Title: dj-1beta – Protein dj-1beta in Drosophila melanogaster [Q9VA37]

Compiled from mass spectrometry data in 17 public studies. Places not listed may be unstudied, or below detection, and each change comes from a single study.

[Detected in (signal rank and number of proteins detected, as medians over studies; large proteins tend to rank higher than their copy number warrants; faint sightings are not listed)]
* preblastoderm embryo extract — #360 of 2500 (1 study)
* S2 cells (Drosophila melanogaster with Cricket paralysis virus) — #300 of 1400 (1 study)
* testis — #640 of 5700 (1 study)
* S2 cells — #320 of 1400 (1 study)
* head — #650 of 4600 (4 studies, 290 to 890)
* prepupa — #860 of 6900 (1 study)
* whole body — #630 of 3100 (3 studies, 610 to 650)
* larva — #820 of 5100 (2 studies, 740 to 910)
* embryo — #650 of 1600 (1 study)
* S2R+ cells — #1100 of 4200 (1 study)
* midgut — #1200 of 2400 (1 study)
* flight muscle — #1300 of 2200 (1 study)

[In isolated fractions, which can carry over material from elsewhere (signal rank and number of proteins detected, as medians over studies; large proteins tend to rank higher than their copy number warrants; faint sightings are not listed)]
* L2-4 cells, cytoplasm — #200 of 3300 (1 study)
* L2-4 cells, membranes — #400 of 3900 (1 study)
* L2-4 cells, soluble nuclear extract — #640 of 3800 (1 study)
* L2-4 cells, chromatin — #620 of 3400 (1 study)

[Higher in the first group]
* dissected guts of adult female Drosophila melanogaster | P. entomophila infection (16 h) vs uninfected | 1.6x (n=5)

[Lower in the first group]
* fat body of third instar Drosophila melanogaster larvae | POLγ exonuclease-deficient mtDNA mutator vs tamas wild-type control | 1.5x (n=4)
* whole-body extracts of adult Drosophila melanogaster | DJ-1beta knockout vs wild type | 22x (n=3)